**Sus scrofa RTN3 (Reticulon)**

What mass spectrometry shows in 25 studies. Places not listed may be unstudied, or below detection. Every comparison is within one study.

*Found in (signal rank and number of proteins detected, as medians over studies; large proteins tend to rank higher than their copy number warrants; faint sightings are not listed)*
glomerulus: #88 of 1400 (1 study)
fermented sausage (Sus scrofa with Lactococcus lactis): #110 of 1900 (1 study)
caudate nucleus: #250 of 5100 (1 study)
cerebral cortex: #300 of 4600 (1 study)
lung: #330 of 4600 (1 study)
pancreatic ductal organoids: #700 of 8300 (1 study)
lung: #880 of 6100 (1 study)
liver: #880 of 3700 (2 studies, 700 to 1100)
cecum: #870 of 3500 (1 study)
IPEC-J2 cells (Sus scrofa with Salmonella enterica): #680 of 2100 (1 study)
pancreas: #1300 of 6500 (2 studies, 1200 to 1300)
breast: #740 of 2200 (1 study)
IPEC-J2 cells: #730 of 2000 (1 study)
proximal colon: #1000 of 3500 (1 study)
stomach fundus: #870 of 2400 (1 study)
heart: #970 of 2400 (1 study)
heart left ventricle: #1000 of 2400 (2 studies, 890 to 1200)
left ventricle: #1500 of 5000 (1 study)
lung lower lobe: #1200 of 3200 (1 study)
right ventricle: #1600 of 5000 (1 study)
peripheral blood mononuclear cells: #1200 of 2800 (1 study)
jejunum: #880 of 1300 (1 study)
airway leukocytes: #1200 of 2400 (1 study)
left atrium: #1800 of 5200 (1 study)
lung upper lobe: #1300 of 2900 (1 study)
right atrium: #2000 of 5200 (1 study)
jejunum: #1600 of 3500 (1 study)
distal colon: #1700 of 3200 (1 study)
skeletal muscle: #1900 of 3000 (1 study)
kidney: #2100 of 3300 (1 study)
endometrium: #3000 of 5100 (1 study)

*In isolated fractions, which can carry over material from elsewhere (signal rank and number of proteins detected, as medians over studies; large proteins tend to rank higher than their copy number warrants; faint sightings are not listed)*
gastric parietal cells, stimulation-associated vesicles: #550 of 2400 (1 study)
gastric parietal cells, tubulovesicles: #630 of 2400 (1 study)